## Caenorhabditis elegans fau-1 (Ubiquitin-like domain-containing protein)

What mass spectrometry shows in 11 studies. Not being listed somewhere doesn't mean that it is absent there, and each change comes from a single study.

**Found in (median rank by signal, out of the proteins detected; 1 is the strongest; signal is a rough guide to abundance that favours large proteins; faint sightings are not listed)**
- whole animal — #310 of 4700 (2 studies, 93 to 520)
- whole body — #230 of 1800 (3 studies, 72 to 960)
- whole organism — #400 of 5200 (2 studies, 140 to 660)
- L4 larva — #460 of 1700 (1 study)
- whole worm — #600 of 1400 (1 study)
- embryo — #870 of 1900 (1 study)

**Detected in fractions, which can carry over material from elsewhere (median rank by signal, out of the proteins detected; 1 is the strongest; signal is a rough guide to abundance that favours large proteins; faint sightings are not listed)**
- whole animal, polysomes — #210 of 2900 (1 study)
- whole animal, insoluble fraction — #400 of 3900 (1 study)

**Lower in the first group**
- day 6 vs day 0, wild type — insoluble protein aggregates from Caenorhabditis elegans — 3.8-fold (n=3)
- metformin (100 mM) vs untreated, in wild-type worms — whole wild-type Caenorhabditis elegans worms grown on E. coli — 2.2-fold (n=3)